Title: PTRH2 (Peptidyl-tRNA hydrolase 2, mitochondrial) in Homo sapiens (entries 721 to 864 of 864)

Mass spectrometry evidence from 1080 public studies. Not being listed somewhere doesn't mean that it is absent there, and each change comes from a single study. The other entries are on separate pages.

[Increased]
- auranofin vs untreated control, in human HCT116 colorectal carcinoma cells: 1.7-fold (n=3)
- hypoxia (1% O2, 1 week) vs normoxia (21% O2), in human HEK293 wild-type cells: 2-fold (n=3)
- LYSET knockout vs wild type, in lysosomes purified from human HEK293T cells: 3-fold (n=3)
- HCMV infection (72 h) vs mock, in wild-type cells, in human HFF-1 foreskin fibroblasts: 1.7-fold (n=4)
- HCMV infection (72 h) vs mock, in ZAP knockout cells, in human HFF-1 foreskin fibroblasts: 2.1-fold (n=4)
- RSL3 vs vehicle (DMSO), in human HT-1080 fibrosarcoma cells: 1.3-fold (n=3)
- ionizing radiation-induced senescence vs proliferating cells, in human hTERT RPE-1 retinal pigment epithelial cells: 1.6-fold (n=4)
- MERS-CoV infection (24 h) vs mock, in human Huh7 hepatoma cells: 1.3-fold (n=3)
- Inflachromene (5 days) vs untreated, in proliferative early-passage human IMR90 lung fibroblasts: 2.4-fold (n=3)
- ATG12 knockout vs wild type, in day-12 induced neurons derived from human H9 embryonic stem cells: 2.7-fold (n=3)
- ATG12 knockout vs wild type, in human H9 embryonic stem cell-derived induced neurons at day 20 of differentiation: 1.4-fold (n=4)
- day 4 of differentiation vs day 0 iPSCs, in human Ff-I01 iPSCs differentiated into hepatocyte-like cells in 2D culture: 1.6-fold (n=2)
- day 7 of differentiation vs day 0 iPSCs, in human Ff-I01 iPSCs differentiated into hepatocyte-like cells in 2D culture: 1.5-fold (n=3)
- ATP6V1E1 knockdown vs non-targeting control, in lysosomes isolated by Lyso-IP from human K562 CRISPRi cells (total lysosomal extract): 1.6-fold (n=3)
- imatinib-resistant ImR vs parental K562, both drug-free, in human K562 chronic myeloid leukemia cells and their imatinib-resistant derivative ImR: 1.3-fold (n=4)
- hypoxia (1% O2, 48 h) vs normoxia at day 20, in iPSC-derived kidney organoids at day 20 of differentiation: 1.8-fold (n=4)
- differentiation day 4 (96 h) vs proliferating myoblasts (day -1), in immortalized human KM155C25 skeletal muscle satellite cells: 1.3-fold (n=3)
- transformed M1B26 cells vs MCF10A cells, in FACS-sorted green-labelled human M1B26 cells (transformed MCF10A derivative) vs FACS-sorted red-labelled human MCF10A breast epithelial cells: 1.6-fold (n=5)
- palbociclib (7 days) vs DMSO, in serum-containing medium, in human MDA-MB-231 breast cancer cells: 1.3-fold (n=2)
- palbociclib (7 days) vs DMSO, serum-free medium for the last 24 h, in human MDA-MB-231 breast cancer cells: 1.3-fold (n=3)
- day 10 vs day 1 of differentiation, without IGF1, in primary human myotubes differentiated in culture from skeletal muscle myoblasts in serum-free medium: 1.7-fold (n=4)
- day 10 vs day 1 of differentiation, with IGF1, in primary human myotubes differentiated in culture from skeletal muscle myoblasts in serum-free medium: 1.9-fold (n=4)
- doxycycline-induced CDS2 knockout vs DMSO vehicle, in human OMM2.5 uveal melanoma cells expressing Cas9 with a doxycycline-inducible CDS2 sgRNA: 1.8-fold (n=3)
- day 59 duct-like organoids vs day 13 pancreatic progenitors, in pancreatic cells differentiated in vitro from human embryonic stem cell line HUES8: 1.8-fold (n=3)
- enlarged cells vs contact-inhibited cells, both in palbociclib for 6 days, in human RPE1 cells arrested in G1 with palbociclib: 1.3-fold (n=3)
- differentiation for 10 days vs undifferentiated, wild type, in human SH-SY5Y neuroblastoma cells: 2.2-fold (n=3)
- chronic vs acute stimulation at day 6, in in vitro stimulated primary human T cells: 2.3-fold (n=3)
- chronic vs acute stimulation at day 8, in in vitro stimulated primary human T cells: 3.3-fold (n=3)
- Semliki Forest virus infection vs mock, in human THP-1 cells: 1.6-fold (n=4)
- 2-bromopalmitate vs DMSO vehicle, in PMA-differentiated human THP-1 macrophages stimulated with LPS and IFNγ for 3 h: 2.1-fold (n=3)
- TBXT-inhibiting DARPin D4 vs control DARPin E3_5, both with non-targeting sgRNA, in human UM-Chor1 chordoma cells expressing Cas9: 1.5-fold (n=3)
- TBXT-inhibiting DARPin D4 vs control DARPin E3_5, both with IGFBP3 knockout, in human UM-Chor1 chordoma cells expressing Cas9: 1.7-fold (n=3)

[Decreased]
- 22Rv1 prostate cancer cells vs benign RWPE-1 cells, both in MEM, in human 22Rv1 prostate cancer cells vs human RWPE-1 benign prostate epithelial cells: 2.1-fold (n=3)
- BT-549 triple-negative breast cancer cells vs non-tumorigenic MCF-10A cells, in human BT-549 breast cancer cells vs human MCF-10A breast epithelial cells: 11-fold (n=9)
- day 25 vs day 0 of differentiation, in human cerebral organoids derived from stem cells: 1.5-fold (n=4)
- day 43 vs day 0 of differentiation, in human cerebral organoids derived from stem cells: 1.7-fold (n=4)
- day 70 vs day 0 of differentiation, in human cerebral organoids derived from stem cells: 1.9-fold (n=4)
- day 120 vs day 0 of differentiation, in human cerebral organoids derived from stem cells: 1.8-fold (n=4)
- cortical organoids (IDMA medium) vs undifferentiated iPSCs, in 10-week cortical organoids differentiated from human induced pluripotent stem cells vs human induced pluripotent stem cells (UCLiOO017-A-1 line): 1.9-fold (n=3)
- chronic heat stress 39 °C for 4 days vs 37 °C, Hsp90α knockout, in human HEK293T cells: 1.6-fold (n=3)
- chronic heat stress 39 °C for 4 days vs 37 °C, Hsp90β knockout, in human HEK293T cells: 1.9-fold (n=3)
- day 7 vs day 0 of differentiation, in human imBMEP-A immortalized bone marrow erythroid progenitor cells: 2.4-fold (n=8)
- induced hepatocytes vs iPSCs, both control, in induced hepatocytes differentiated from human iPSCs in culture vs human induced pluripotent stem cells: 1.6-fold (n=5)
- Ngn2-induced neurons (18 days) vs hiPSCs, in human hiPSC-derived Ngn2-induced neurons vs human hiPSCs: 2.3-fold (n=2)
- day 4 vs day 0 of neuronal differentiation, in H9 human embryonic stem cells differentiating into induced neurons by NGN2 induction: 1.5-fold (n=2)
- day 6 vs day 0 of neuronal differentiation, in H9 human embryonic stem cells differentiating into induced neurons by NGN2 induction: 1.9-fold (n=2)
- day 8 vs day 0 of neuronal differentiation, in H9 human embryonic stem cells differentiating into induced neurons by NGN2 induction: 1.7-fold (n=2)
- day 10 vs day 0 of neuronal differentiation, in H9 human embryonic stem cells differentiating into induced neurons by NGN2 induction: 1.6-fold (n=2)
- day 12 vs day 0 of neuronal differentiation, in H9 human embryonic stem cells differentiating into induced neurons by NGN2 induction: 1.9-fold (n=2)
- 9 days of differentiation vs undifferentiated iPSCs, in human iPSC-derived NGN2-induced glial-free excitatory neurons (igNeurons) differentiated from iPSCs: 3.3-fold (n=3)
- day 40 neurons vs undifferentiated iPSCs, in human iPSC-derived NGN2-induced glial-free excitatory neurons (igNeurons) differentiated from iPSCs: 3.2-fold (n=3)
- day 7 of neuronal induction vs undifferentiated iPSCs, in human iPSC-derived cells carrying doxycycline-inducible NGN2, cultured feeder-free: 1.7-fold (n=3)
- iPSC 201B7 vs parental dermal fibroblasts, in human induced pluripotent stem cells 201B7 vs human dermal fibroblasts HDF1388 in culture: 1.6-fold (n=3)
- day 60 vs day 5 of maturation, cTnC D65A mutant, in human iPSC-derived cardiomyocytes: 2.9-fold (n=3)
- day 10 of neuronal differentiation vs undifferentiated iPSCs, in human KOLF2.1J iPSCs differentiated into neurons in culture: 1.5-fold (n=5)
- day 14 of neuronal differentiation vs undifferentiated iPSCs, in human KOLF2.1J iPSCs differentiated into neurons in culture: 1.8-fold (n=5)
- day 21 of neuronal differentiation vs undifferentiated iPSCs, in human KOLF2.1J iPSCs differentiated into neurons in culture: 1.8-fold (n=5)
- day 28 of neuronal differentiation vs undifferentiated iPSCs, in human KOLF2.1J iPSCs differentiated into neurons in culture: 2.6-fold (n=5)
- day 11 of differentiation vs day 0 iPSCs, in human Ff-I01 iPSCs differentiated into hepatocyte-like cells in 2D culture: 1.5-fold (n=3)
- day 13 of differentiation vs day 0 iPSCs, in human Ff-I01 iPSCs differentiated into hepatocyte-like cells in 2D culture: 1.5-fold (n=3)
- apical-out suspension culture vs Matrigel culture, both in differentiation medium for 6 days, in human jejunal enteroids derived from adult stem cells: 2.6-fold (n=4)
- chronic BRAF-inhibitor resistant vs parental, both DMSO-treated, in human K029A melanoma cells: 1.5-fold (n=3)
- long-term estrogen-deprived (LTED) cells in their own estrogen-free medium vs parental cells in normal medium, in human MCF7 breast cancer cells: 1.6-fold (n=3)
- long-term estrogen deprivation vs parental regular medium, in human MCF7 breast cancer cells: 1.5-fold (n=3)
- neural progenitor cells vs pluripotent stem cells, in neural progenitor cells differentiated from human induced pluripotent stem cells vs human induced pluripotent stem cells: 1.6-fold (n=6)
- day 21 neural stem cells vs day 0 iPSCs, in 3D neural stem cell spheroids derived from human SBAD2 iPSCs by neural induction vs human SBAD2 induced pluripotent stem cells: quantified only in hiPSC D0 (n=5)
- acinar cell carcinoma vs normal, in formalin-fixed paraffin-embedded pancreas tissue from people: 1.8-fold (n=9)
- pancreatoblastoma vs normal, in formalin-fixed paraffin-embedded pancreas tissue from people: 1.9-fold (n=9)
- pancreatic ductal adenocarcinoma vs normal, in formalin-fixed paraffin-embedded pancreas tissue from people: 1.8-fold (n=9)
- TBC1D20 knockout vs wild type, in human RPE1 cells: 2.6-fold (n=3)
- retinoic acid (7 days) vs vehicle, in human SH-SY5Y neuroblastoma cells: 1.5-fold (n=3)
- differentiated vs undifferentiated, wild type, in human SH-SY5Y neuroblastoma cells: 1.6-fold (n=3)
- 2% DMSO vs N2B27 medium without DMSO, in human naive pluripotent stem cells differentiated in 2D culture toward trophectoderm: 1.5-fold
- 10 µM L41 (72 h) vs untreated, in human U251 glioblastoma cells: 1.5-fold (n=3)
- temozolomide for 6 days vs untreated, in human U251 glioblastoma cells under continuous temozolomide treatment: 1.7-fold (n=5)

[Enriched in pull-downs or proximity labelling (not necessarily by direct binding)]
- HA-ATL3 pull-down vs HA tag alone, mock-infected, in anti-HA pull-downs from human A549 cells constitutively expressing HA-tagged proteins: 34-fold (n=4)
- HA-calnexin pull-down vs HA tag alone, mock-infected, in anti-HA pull-downs from human A549 cells constitutively expressing HA-tagged proteins: 110-fold (n=4)
- HA-ATL3 pull-down vs HA tag alone, dengue virus 2 infected, in anti-HA pull-downs from human A549 cells constitutively expressing HA-tagged proteins: 23-fold (n=4)
- HA-SARS-CoV-2 ORF3 pull-down vs control pull-down, in anti-HA pull-downs from human A549 cells expressing HA-tagged viral proteins: 4.7-fold (n=4)
- calnexin-HA pull-down vs untagged-cell pull-down, mock-infected, in anti-HA pull-downs of ER-enriched post-mitochondrial fractions from human A549 cells: 8.9-fold (n=6)
- APEX-KCNK3 pull-down vs YFP or empty-vector control, in streptavidin pull-downs of biotinylated proteins from human cells expressing APEX constructs: quantified only in APEX-KCNK3 (n=3)
- mEGFP-STXBP5 VAMP-like domain pull-down vs mEGFP alone, in GFP-nanobody pull-downs from human endothelial cells expressing mEGFP-tagged proteins: 2.3-fold (n=3)
- x-alk-TA probe with UV vs without UV, in neutravidin pull-downs of clicked probe-labeled proteins from human epithelial cancer cells: 2.5-fold (n=4)
- UXT BioID vs EGFP BioID, with FBS, in streptavidin pull-downs of BioID-labelled proteins from human Flp-In T-REx 293 cells: 2-fold (n=3)
- UXT BioID vs EGFP BioID, starvation, in streptavidin pull-downs of BioID-labelled proteins from human Flp-In T-REx 293 cells: 2.1-fold (n=3)
- V5-MOSPD2 pull-down vs untagged control pull-down, in anti-V5 nanobody pull-downs from Toxoplasma gondii ME49-infected human foreskin fibroblasts: quantified only in V5-MOSPD2 bait (n=2)
- HA lysosome IP vs FLAG control IP, both DMSO-treated, in lysosome immunoprecipitates (LysoIP, HA-tagged) from patient-derived glioblastoma stem-like cells vs FLAG-tag control immunoprecipitates from patient-derived glioblastoma stem-like cells: 2.2-fold (n=4)
- wild-type FUBI-eS30-StHA pull-down vs HASt-GFP pull-down, in StrepTactin pull-downs from human HEK293 Flp-In T-REx cells: quantified only in FUBI-eS30 WT (n=3)
- G73,74A FUBI-eS30-StHA pull-down vs HASt-GFP pull-down, in StrepTactin pull-downs from human HEK293 Flp-In T-REx cells: quantified only in G73,74A mutant (n=3)
- G74V FUBI-eS30-StHA pull-down vs HASt-GFP pull-down, in StrepTactin pull-downs from human HEK293 Flp-In T-REx cells: quantified only in G74V mutant (n=3)
- GFP-FIP200 pull-down vs GFP alone, complete medium, in GFP-Trap pull-downs from doxycycline-induced human Flp-In T-REx 293 cells: 3.3-fold (n=3)
- GFP-FIP200 pull-down vs GFP alone, EBSS starvation for 2 h, in GFP-Trap pull-downs from doxycycline-induced human Flp-In T-REx 293 cells: 3.4-fold (n=3)
- FLAG-TOM20 pull-down vs control pull-down, in anti-FLAG pull-downs of mitochondria from human HEK293 Flp-In T-REx cells: 4.9-fold (n=4)
- anti-TOMM20 antibody vs control IgG, in antibody-guided proximity-labeling pull-downs from human HEK293T cells: 4.8-fold (n=3)
- ZDHHC15(Y184G) vs wild-type ZDHHC15, both labelled with 20-cPr probe, in probe-labelled, click-enriched proteins from human HEK293T cells overexpressing ZDHHC15: 3.5-fold (n=4)
- ZDHHC20(Y181G) vs wild-type ZDHHC20, both labelled with 18-Bz probe, in probe-labelled, click-enriched proteins from human HEK293T cells overexpressing ZDHHC20: 17-fold (n=4)
- FAM134B BiCAP pull-down vs control vector pull-down, in anti-GFP BiCAP pull-downs from human HEK293T cells co-expressing V1 and V2 constructs: 2.3-fold (n=3)
- with hydroxylamine vs without hydroxylamine, in acyl-biotin exchange pull-downs from human HEK293T cells: quantified only in with hydroxylamine (n=2)
- alk-16 labelling vs DMSO, both hydroxylamine eluted, in click chemistry streptavidin pull-downs (hydroxylamine eluted) from human HEK293T cells: quantified only in alk-16 (n=3)
- split TurboID tau repeat domain proximity labeling vs mock transfection, in streptavidin pull-downs of biotinylated proteins from human HEK293T cells: quantified only in split TurboID TauRD (n=6)
- EMC1-myc (Bpa variants) pull-down vs empty vector control, in anti-myc pull-downs from human HEK293T cells: 3.4-fold (n=4)
- TOMM22-FLAG pull-down vs empty vector pull-down, both after tBu-PhoX crosslinking, in anti-FLAG pull-downs from mitochondria of human HEK293T cells: 13-fold (n=5)
- ER-tag anti-HA IP vs control-tag IP, in human HEK293T cells expressing EMC3-mScarlet epitope-tag constructs: 37-fold (n=3)
- ATG7(2) pull-down vs empty vector pull-down, in anti-FLAG pull-downs from human Huh7 cells: quantified only in ATG7(2) bait (n=3)
- His-VHHp62 pull-down vs beads without VHHp62, in anti-His magnetic bead pull-downs from lysates of human Huh7 cells: 4.1-fold (n=3)
- mEGFP-SEC22B pull-down vs mEGFP alone pull-down, in GFP-Trap pull-downs from lentivirally transduced human HUVECs: 9.4-fold (n=3)
- EV RNA-tagged pull-down vs control, 5 h co-incubation, in RNA-binding protein pull-downs from human Jurkat T cells co-incubated with EVs from RBE cells: 11-fold (n=3)
- ZDHHC20(Y181G) vs wild-type ZDHHC20, both labelled with 18-Bz probe, in probe-labelled, click-enriched proteins from human MDA-MB-231 cells overexpressing ZDHHC20: quantified only in Y181G mutant (n=4)
- NDP52 IP vs control IP, both irradiated, in human Group 3 medulloblastoma cells: 2.5-fold (n=3)
- 673A-MA probe pull-down vs DMSO no-probe control, in streptavidin pull-downs from human cells with doxycycline-induced NRAS Q61R expression after 14 days of senescence induction: 7.2-fold (n=4)
- StcE E447D pull-down vs unenriched lysate, in StcE E447D mucin pull-downs from human OVCAR-3 ovarian cancer cell lysate vs human OVCAR-3 ovarian cancer cell lysate: 19-fold (n=3)
- ZDHHC15(Y184G) vs wild-type ZDHHC15, both labelled with 20-cPr probe, in probe-labelled, click-enriched proteins from human PANC-1 cells overexpressing ZDHHC15: 8.2-fold (n=4)
- ZDHHC20(Y181G) vs wild-type ZDHHC20, both labelled with 18-Bz probe, in probe-labelled, click-enriched proteins from human PANC-1 cells overexpressing ZDHHC20: 12-fold (n=4)
- OB-b3 probe (1 µM) vs null probe (20 µM), in biotin-azide Neutravidin pull-downs of photo-crosslinked probe-labelled proteins from human SJSA-1 cells: 4.8-fold (n=4)
- OP-1 probe (10 µM) vs null probe (20 µM), in biotin-azide Neutravidin pull-downs of photo-crosslinked probe-labelled proteins from human SJSA-1 cells: 3.3-fold (n=4)
- PP-2 probe (5 µM) vs null probe (20 µM), in biotin-azide Neutravidin pull-downs of photo-crosslinked probe-labelled proteins from human SJSA-1 cells: 7.2-fold (n=4)
- OB-b3 probe vs parent compound OB-b alone, in streptavidin-type (NeutrAvidin) enrichment of probe-labelled proteins from human SJSA-1 cells: quantified only in probe (n=4)
- Env BioID vs negative control, in BioID proximity-labelled proteins from human T-REx HEK293 cells: 5.7-fold (n=4)
- NS4A BioID vs negative control, in BioID proximity-labelled proteins from human T-REx HEK293 cells: 8.2-fold (n=4)
- NS4B BioID vs negative control, in BioID proximity-labelled proteins from human T-REx HEK293 cells: 6.1-fold (n=4)
- YFP-PML pull-down vs wild-type control pull-down, both untreated, in anti-GFP nanobody pull-downs from nuclear extracts of human U2OS cells: 5.9-fold (n=4)
- YFP-PML pull-down vs wild-type control pull-down, both treated with 1 uM arsenic for 2 h, in anti-GFP nanobody pull-downs from nuclear extracts of human U2OS cells: 4.5-fold (n=4)
- APEX2-ULK1-K46I vs APEX2 alone, both tethered to mitochondria, in APEX2 proximity-labelling streptavidin pull-downs from human U2OS Flp-In T-REx cells expressing mitochondria-anchored FRB-FIS1: 3.5-fold (n=3)

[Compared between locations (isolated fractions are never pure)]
- primary adipocytes vs stromal vascular fraction, in Homo sapiens: 2.4-fold higher (n=7)
- density fraction 4 (endo-lysosomal-enriched EVs) vs fraction 1 (plasma membrane-enriched EVs), in extracellular vesicles isolated by density gradient from postmortem brain tissue of individuals with Alzheimer's disease: 6.1-fold higher (n=8)
- membrane/organelle fraction vs cytosol, resting cells, in Homo sapiens CD4+ T cells: 9.3-fold higher (n=3)
- nucleus vs cytoplasm in mock-infected cells, in Homo sapiens cultured cells: 4.1-fold lower (n=4)
- fibroblasts vs iPSCs, in Homo sapiens: 1.5-fold lower (n=3)
- nuclear vs cytoplasmic fraction, mock-infected, in Homo sapiens foreskin fibroblasts: 3.4-fold lower (n=3)
- microsomes vs cell lysate, in human HEK293T cells expressing cleavable epitope-tagged SEC61b: 1.7-fold higher (n=3)
- HepG2 cells vs PH5CH hepatocytes, in Homo sapiens: 3-fold higher (n=3)
- HLE cells vs PH5CH hepatocytes, in Homo sapiens: 1.8-fold higher (n=3)
- hiPS cells vs HEK293 cells, both carrying inducible KRAB-dCas9, in Homo sapiens: 1.7-fold higher (n=3)
- KURAMOCHI vs NIHOVCAR3 cells, in Homo sapiens: 5-fold lower (n=6)
- MCF-7 vs HEK293 cells, in Homo sapiens: 2.5-fold higher (n=3)
- MoVes vs small EVs, in extracellular vesicles from human MDA-MB-231 breast cancer cells: 2.3-fold lower (n=3)
- islets vs exocrine tissue, non-pregnant, in Homo sapiens: 2-fold lower (n=6)
- PC3 vs 22RV1 cells, both vehicle controls in full medium, in Homo sapiens: 2.9-fold higher (n=2)
- extruded nanovesicles vs whole cell lysate, in Homo sapiens trophectoderm stem cells: 2.3-fold higher (n=5)
- extracellular vesicles vs whole cell lysate, in Homo sapiens trophectoderm stem cells: 1.6-fold lower (n=6)

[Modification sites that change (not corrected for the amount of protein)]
- S57 phosphorylation (Q9Y3E5): 30 min anti-IgM stimulation vs unstimulated, both with DMSO solvent, in human BL-2 Burkitt lymphoma cells: 1.6-fold lower (n=2)
- S57 phosphorylation (Q9Y3E5): USP7 inhibitor (2 h) vs untreated, in human retinal pigment epithelial cells: 1.5-fold lower (n=3)
- S57 phosphorylation (Q9Y3E5): USP7 inhibitor (4 h) vs untreated, in human retinal pigment epithelial cells: 1.6-fold lower (n=2)
- S57 phosphorylation (Q9Y3E5): okadaic acid vs untreated, in human retinal pigment epithelial cells: 1.5-fold higher (n=3)